**Glycine amidinotransferase, mitochondrial (GATM), Oryctolagus cuniculus [G1T784]**

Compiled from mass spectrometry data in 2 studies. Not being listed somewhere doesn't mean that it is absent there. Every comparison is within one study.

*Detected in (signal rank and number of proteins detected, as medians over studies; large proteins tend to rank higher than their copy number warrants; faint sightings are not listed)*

liver [#180 of 1100 (1 study)]
liver (Oryctolagus cuniculus with Rabbit haemorrhagic disease virus) [#270 of 1200 (1 study)]
heart left ventricle [#2200 of 4300 (1 study)]